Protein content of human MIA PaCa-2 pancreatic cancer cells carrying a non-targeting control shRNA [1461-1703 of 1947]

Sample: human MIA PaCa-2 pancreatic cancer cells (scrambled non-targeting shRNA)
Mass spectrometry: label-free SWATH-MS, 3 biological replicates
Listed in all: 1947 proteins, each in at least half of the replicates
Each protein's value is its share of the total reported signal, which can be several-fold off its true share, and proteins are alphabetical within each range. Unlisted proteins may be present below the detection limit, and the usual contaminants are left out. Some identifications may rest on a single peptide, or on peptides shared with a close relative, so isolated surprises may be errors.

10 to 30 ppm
AAMDC (Mth938 domain-containing protein) [Q9H7C9]
AGFG1 (Arf-GAP domain and FG repeat-containing protein 1) [P52594]
AHCTF1 (Protein ELYS) [Q8WYP5]
AKR1A1 (Aldo-keto reductase family 1 member A1) [P14550]
ANXA4 (Annexin A4) [P09525]
AP1M1 (AP-1 complex subunit mu-1) [Q9BXS5]
AP2A2 (AP-2 complex subunit alpha-2) [O94973]
AP3B1 (AP-3 complex subunit beta-1) [O00203]
ARFGAP1 (ADP-ribosylation factor GTPase-activating protein 1) [Q8N6T3]
ARHGAP17 (Rho GTPase-activating protein 17) [Q68EM7]
ARL6IP1 (ADP-ribosylation factor-like protein 6-interacting protein 1) [Q15041]
ARPC1A (Actin-related protein 2/3 complex subunit 1A) [Q92747]
ATAD1 (Outer mitochondrial transmembrane helix translocase) [Q8NBU5]
ATG3 (Ubiquitin-like-conjugating enzyme ATG3) [Q9NT62]
ATP2B4 (Plasma membrane calcium-transporting ATPase 4) [P23634]
ATP6V1B2 (V-type proton ATPase subunit B, brain isoform) [P21281]
ATP6V1F (V-type proton ATPase subunit F) [Q16864]
BAIAP2 (BAR/IMD domain-containing adapter protein 2) [Q9UQB8]
BCAS2 (Pre-mRNA-splicing factor SPF27) [O75934]
BCL2L13 (Bcl-2-like protein 13) [Q9BXK5]
BRD8 (Bromodomain-containing protein 8) [Q9H0E9]
BYSL (Bystin) [Q13895]
CAB39 (Calcium-binding protein 39) [Q9Y376]
CAB39L (Calcium-binding protein 39-like) [Q9H9S4]
CALB2 (Calretinin) [P22676]
CARM1 (Histone-arginine methyltransferase CARM1) [Q86X55]
CBFB (Core-binding factor subunit beta) [Q13951]
CD58 (Lymphocyte function-associated antigen 3) [P19256]
CDC23 (Cell division cycle protein 23 homolog) [Q9UJX2]
CDK1 (Cyclin-dependent kinase 1) [P06493]
CDK5RAP3 (CDK5 regulatory subunit-associated protein 3) [Q96JB5]
CHD5 (Chromodomain-helicase-DNA-binding protein 5) [Q8TDI0]
CHMP4A (Charged multivesicular body protein 4a) [Q9BY43]
CHORDC1 (Cysteine and histidine-rich domain-containing protein 1) [Q9UHD1]
CIAO2B (Cytosolic iron-sulfur assembly component 2B) [Q9Y3D0]
CNP (2',3'-cyclic-nucleotide 3'-phosphodiesterase) [P09543]
COA4 (Cytochrome c oxidase assembly factor 4 homolog, mitochondrial) [Q9NYJ1]
COMMD8 (COMM domain-containing protein 8) [Q9NX08]
COMT (Catechol O-methyltransferase) [P21964]
COPE (Coatomer subunit epsilon) [O14579]
CPOX (Oxygen-dependent coproporphyrinogen-III oxidase, mitochondrial) [P36551]
CPSF6 (Cleavage and polyadenylation specificity factor subunit 6) [Q16630]
CRAT (Carnitine O-acetyltransferase) [P43155]
CRIP2 (Cysteine-rich protein 2) [P52943]
CSK (Tyrosine-protein kinase CSK) [P41240]
CTSZ (Cathepsin Z) [Q9UBR2]
CUL4A (Cullin-4A) [Q13619]
CYFIP1 (Cytoplasmic FMR1-interacting protein 1) [Q7L576]
DCAF13 (DDB1- and CUL4-associated factor 13) [Q9NV06]
DDAH1 (N(G),N(G)-dimethylarginine dimethylaminohydrolase 1) [O94760]
DDX19B (ATP-dependent RNA helicase DDX19B) [Q9UMR2]
DECR2 (Peroxisomal 2,4-dienoyl-CoA reductase [(3E)-enoyl-CoA-producing]) [Q9NUI1]
DNAAF5 (Dynein axonemal assembly factor 5) [Q86Y56]
DNASE2 (Deoxyribonuclease-2-alpha) [O00115]
DNM2 (Dynamin-2) [P50570]
DPM1 (Dolichol-phosphate mannosyltransferase subunit 1) [O60762]
DPYSL2 (Dihydropyrimidinase-related protein 2) [Q16555]
DTD1 (D-aminoacyl-tRNA deacylase 1) [Q8TEA8]
DUSP3 (Dual specificity protein phosphatase 3) [P51452]
EHD1 (EH domain-containing protein 1) [Q9H4M9]
EIF2AK2 (Interferon-induced, double-stranded RNA-activated protein kinase) [P19525]
ELL2 (RNA polymerase II elongation factor ELL2) [O00472]
ELP1 (Elongator complex protein 1) [O95163]
ELP2 (Elongator complex protein 2) [Q6IA86]
ENOPH1 (Enolase-phosphatase E1) [Q9UHY7]
ERAL1 (GTPase Era, mitochondrial) [O75616]
ERH (Enhancer of rudimentary homolog) [P84090]
FAM120A (Constitutive coactivator of PPAR-gamma-like protein 1) [Q9NZB2]
FAM98B (Protein FAM98B) [Q52LJ0]
FDFT1 (Squalene synthase) [P37268]
FHL1 (Four and a half LIM domains protein 1) [Q13642]
FKBP5 (Peptidyl-prolyl cis-trans isomerase FKBP5) [Q13451]
FLII (Protein flightless-1 homolog) [Q13045]
FTSJ3 (pre-rRNA 2'-O-ribose RNA methyltransferase FTSJ3) [Q8IY81]
FXN (Frataxin, mitochondrial) [Q16595]
GAA (Lysosomal alpha-glucosidase) [P10253]
GADD45GIP1 (Large ribosomal subunit protein mL64) [Q8TAE8]
GCLM (Glutamate--cysteine ligase regulatory subunit) [P48507]
GDI1 (Rab GDP dissociation inhibitor alpha) [P31150]
GGCT (Gamma-glutamylcyclotransferase) [O75223]
GIGYF2 (GRB10-interacting GYF protein 2) [Q6Y7W6]
GLRX (Glutaredoxin-1) [P35754]
GLYR1 (Cytokine-like nuclear factor N-PAC) [Q49A26]
GM2A (Ganglioside GM2 activator) [P17900]
GNAS (Guanine nucleotide-binding protein G(s) subunit alpha isoforms XLas) [Q5JWF2]
GNS (N-acetylglucosamine-6-sulfatase) [P15586]
GORASP2 (Golgi reassembly-stacking protein 2) [Q9H8Y8]
GPKOW (G-patch domain and KOW motifs-containing protein) [Q92917]
GRB2 (Growth factor receptor-bound protein 2) [P62993]
GRIPAP1 (GRIP1-associated protein 1) [Q4V328]
GRN (Progranulin) [P28799]
GRWD1 (Glutamate-rich WD repeat-containing protein 1) [Q9BQ67]
GSN (Gelsolin) [P06396]
GSS (Glutathione synthetase) [P48637]
GTF2F2 (General transcription factor IIF subunit 2) [P13984]
GTPBP6 (Putative GTP-binding protein 6) [O43824]
HK2 (Hexokinase-2) [P52789]
HMOX2 (Heme oxygenase 2) [P30519]
HNRNPUL1 (Heterogeneous nuclear ribonucleoprotein U-like protein 1) [Q9BUJ2]
HSPA13 (Heat shock 70 kDa protein 13) [P48723]
IFI16 (Gamma-interferon-inducible protein 16) [Q16666]
IFT25 (Intraflagellar transport protein 25 homolog) [Q9Y547]
IK (Protein Red) [Q13123]
IKBKG (NF-kappa-B essential modulator) [Q9Y6K9]
IPO8 (Importin-8) [O15397]
ISY1 (Pre-mRNA-splicing factor ISY1 homolog) [Q9ULR0]
KAT7 (Histone acetyltransferase KAT7) [O95251]
KGD4 (Alpha-ketoglutarate dehydrogenase component 4) [P82909]
LAS1L (Ribosomal biogenesis protein LAS1L) [Q9Y4W2]
LEO1 (RNA polymerase-associated protein LEO1) [Q8WVC0]
LPCAT1 (Lysophosphatidylcholine acyltransferase 1) [Q8NF37]
MAIP1 (m-AAA protease-interacting protein 1, mitochondrial) [Q8WWC4]
MAP2K3 (Dual specificity mitogen-activated protein kinase kinase 3) [P46734]
MCRIP1 (Mapk-regulated corepressor-interacting protein 1) [C9JLW8]
MCTS1 (Malignant T-cell-amplified sequence 1) [Q9ULC4]
MIX23 (Protein MIX23) [Q4VC31]
MOGS (Mannosyl-oligosaccharide glucosidase) [Q13724]
MPST (3-mercaptopyruvate sulfurtransferase) [P25325]
MRPL1 (Large ribosomal subunit protein uL1m) [Q9BYD6]
MRPL28 (Large ribosomal subunit protein bL28m) [Q13084]
MRPL9 (Large ribosomal subunit protein bL9m) [Q9BYD2]
MRTO4 (mRNA turnover protein 4 homolog) [Q9UKD2]
MVK (Mevalonate kinase) [Q03426]
NAE1 (NEDD8-activating enzyme E1 regulatory subunit) [Q13564]
NAPA (Alpha-soluble NSF attachment protein) [P54920]
NAT10 (RNA cytidine acetyltransferase) [Q9H0A0]
NAXE (NAD(P)H-hydrate epimerase) [Q8NCW5]
NCAPG (Condensin complex subunit 3) [Q9BPX3]
NCBP2AS2 (Protein NCBP2AS2) [Q69YL0]
NCBP3 (Nuclear cap-binding protein subunit 3) [Q53F19]
NDE1 (Nuclear distribution protein nudE homolog 1) [Q9NXR1]
NDEL1 (Nuclear distribution protein nudE-like 1) [Q9GZM8]
NDUFS6 (NADH dehydrogenase [ubiquinone] iron-sulfur protein 6, mitochondrial) [O75380]
NIFK (MKI67 FHA domain-interacting nucleolar phosphoprotein) [Q9BYG3]
NOL7 (U3 small nucleolar RNA-associated protein NOL7) [Q9UMY1]
NOP16 (Nucleolar protein 16) [Q9Y3C1]
NSA2 (Ribosome biogenesis protein NSA2 homolog) [O95478]
NSDHL (Sterol-4-alpha-carboxylate 3-dehydrogenase, decarboxylating) [Q15738]
NSF (Vesicle-fusing ATPase) [P46459]
NTPCR (Cancer-related nucleoside-triphosphatase) [Q9BSD7]
NUDT1 (Oxidized purine nucleoside triphosphate hydrolase) [P36639]
NUP153 (Nuclear pore complex protein Nup153) [P49790]
NUP85 (Nuclear pore complex protein Nup85) [Q9BW27]
OGFR (Opioid growth factor receptor) [Q9NZT2]
OPA1 (Dynamin-like GTPase OPA1, mitochondrial) [O60313]
OSBPL9 (Oxysterol-binding protein-related protein 9) [Q96SU4]
PACSIN3 (Protein kinase C and casein kinase substrate in neurons protein 3) [Q9UKS6]
PALM (Paralemmin-1) [O75781]
PBXIP1 (Pre-B-cell leukemia transcription factor-interacting protein 1) [Q96AQ6]
PELP1 (Proline-, glutamic acid- and leucine-rich protein 1) [Q8IZL8]
PEPD (Xaa-Pro dipeptidase) [P12955]
PGM2 (Phosphopentomutase) [Q96G03]
PHLDB2 (Pleckstrin homology-like domain family B member 2) [Q86SQ0]
PIN4 (Peptidyl-prolyl cis-trans isomerase NIMA-interacting 4) [Q9Y237]
PIR (Pirin) [O00625]
PITPNB (Phosphatidylinositol transfer protein beta isoform) [P48739]
PMVK (Phosphomevalonate kinase) [Q15126]
POLDIP2 (Polymerase delta-interacting protein 2) [Q9Y2S7]
PON2 (Serum paraoxonase/arylesterase 2) [Q15165]
PPP2R1B (Serine/threonine-protein phosphatase 2A 65 kDa regulatory subunit A beta isoform) [P30154]
PPP3R1 (Calcineurin subunit B type 1) [P63098]
PPP6R3 (Serine/threonine-protein phosphatase 6 regulatory subunit 3) [Q5H9R7]
PPT1 (Palmitoyl-protein thioesterase 1) [P50897]
PREP (Prolyl endopeptidase) [P48147]
PRKAR1B (cAMP-dependent protein kinase type I-beta regulatory subunit) [P31321]
PRNP (Major prion protein) [P04156]
PRPF40A (Pre-mRNA-processing factor 40 homolog A) [O75400]
PRPF6 (Pre-mRNA-processing factor 6) [O94906]
PRPH (Peripherin) [P41219]
PRRC1 (Protein PRRC1) [Q96M27]
PTCD3 (Small ribosomal subunit protein mS39) [Q96EY7]
PUM1 (Pumilio homolog 1) [Q14671]
PYCR1 (Pyrroline-5-carboxylate reductase 1, mitochondrial) [P32322]
RAD21 (Double-strand-break repair protein rad21 homolog) [O60216]
RAP1BL (Ras-related protein Rap-1b-like protein) [A6NIZ1]
RBM10 (RNA-binding protein 10) [P98175]
RBM12 (RNA-binding protein 12) [Q9NTZ6]
RBX1 (E3 ubiquitin-protein ligase RBX1) [P62877]
RETREG3 (Reticulophagy regulator 3) [Q86VR2]
RNF40 (E3 ubiquitin-protein ligase BRE1B) [O75150]
RPA1 (Replication protein A 70 kDa DNA-binding subunit) [P27694]
RPL7L1 (Ribosomal protein uL30-like) [Q6DKI1]
RPRD1B (Regulation of nuclear pre-mRNA domain-containing protein 1B) [Q9NQG5]
RPS29 (Small ribosomal subunit protein uS14) [P62273]
RRM1 (Ribonucleoside-diphosphate reductase large subunit) [P23921]
RRM2 (Ribonucleoside-diphosphate reductase subunit M2) [P31350]
RRP9 (U3 small nucleolar RNA-interacting protein 2) [O43818]
RWDD1 (RWD domain-containing protein 1) [Q9H446]
SCAMP3 (Secretory carrier-associated membrane protein 3) [O14828]
SCRIB (Protein scribble homolog) [Q14160]
SDF4 (45 kDa calcium-binding protein) [Q9BRK5]
SDHB (Succinate dehydrogenase [ubiquinone] iron-sulfur subunit, mitochondrial) [P21912]
SEC22B (Vesicle-trafficking protein SEC22b) [O75396]
SERINC1 (Serine incorporator 1) [Q9NRX5]
SHROOM3 (Protein Shroom3) [Q8TF72]
SLC35B2 (Adenosine 3'-phospho 5'-phosphosulfate transporter 1) [Q8TB61]
SMC3 (Structural maintenance of chromosomes protein 3) [Q9UQE7]
SNAP23 (Synaptosomal-associated protein 23) [O00161]
SNW1 (SNW domain-containing protein 1) [Q13573]
SNX6 (Sorting nexin-6) [Q9UNH7]
SRFBP1 (Serum response factor-binding protein 1) [Q8NEF9]
SRP54 (Signal recognition particle subunit SRP54) [P61011]
SSU72 (RNA polymerase II subunit A C-terminal domain phosphatase SSU72) [Q9NP77]
STAM (Signal transducing adapter molecule 1) [Q92783]
STRN (Striatin) [O43815]
STUB1 (E3 ubiquitin-protein ligase CHIP) [Q9UNE7]
STX12 (Syntaxin-12) [Q86Y82]
STX6 (Syntaxin-6) [O43752]
SULT1A1 (Sulfotransferase 1A1) [P50225]
SUMF2 (Inactive C-alpha-formylglycine-generating enzyme 2) [Q8NBJ7]
SWAP70 (Switch-associated protein 70) [Q9UH65]
TAF9 (Transcription initiation factor TFIID subunit 9) [Q16594]
TAX1BP3 (Tax1-binding protein 3) [O14907]
TBL1X (F-box-like/WD repeat-containing protein TBL1X) [O60907]
TCEA2 (Transcription elongation factor A protein 2) [Q15560]
TECR (Very-long-chain enoyl-CoA reductase) [Q9NZ01]
TIMM50 (Mitochondrial import inner membrane translocase subunit TIM50) [Q3ZCQ8]
TIMM9 (Mitochondrial import inner membrane translocase subunit Tim9) [Q9Y5J7]
TJP1 (Tight junction protein 1) [Q07157]
TK1 (Thymidine kinase, cytosolic) [P04183]
TMA16 (Translation machinery-associated protein 16) [Q96EY4]
TMED5 (Transmembrane emp24 domain-containing protein 5) [Q9Y3A6]
TMEM97 (Sigma intracellular receptor 2) [Q5BJF2]
TNS3 (Tensin-3) [Q68CZ2]
TOP2A (DNA topoisomerase 2-alpha) [P11388]
TP53BP1 (TP53-binding protein 1) [Q12888]
TRA2A (Transformer-2 protein homolog alpha) [Q13595]
TRUB1 (Pseudouridylate synthase TRUB1) [Q8WWH5]
TST (Thiosulfate sulfurtransferase) [Q16762]
UBE2D3 (Ubiquitin-conjugating enzyme E2 D3) [P61077]
UCK2 (Uridine-cytidine kinase 2) [Q9BZX2]
UFL1 (E3 UFM1-protein ligase 1) [O94874]
UGDH (UDP-glucose 6-dehydrogenase) [O60701]
USP7 (Ubiquitin carboxyl-terminal hydrolase 7) [Q93009]
USP9X (Ubiquitin carboxyl-terminal hydrolase 9X) [Q93008]
UTP14A (U3 small nucleolar RNA-associated protein 14 homolog A) [Q9BVJ6]
VKORC1 (Vitamin K epoxide reductase complex subunit 1) [Q9BQB6]
WDR12 (Ribosome biogenesis protein WDR12) [Q9GZL7]
WDR55 (WD repeat-containing protein 55) [Q9H6Y2]
YES1 (Tyrosine-protein kinase Yes) [P07947]
YTHDF2 (YTH domain-containing family protein 2) [Q9Y5A9]
ZC3HAV1 (Zinc finger CCCH-type antiviral protein 1) [Q7Z2W4]
ZFPL1 (Zinc finger protein-like 1) [O95159]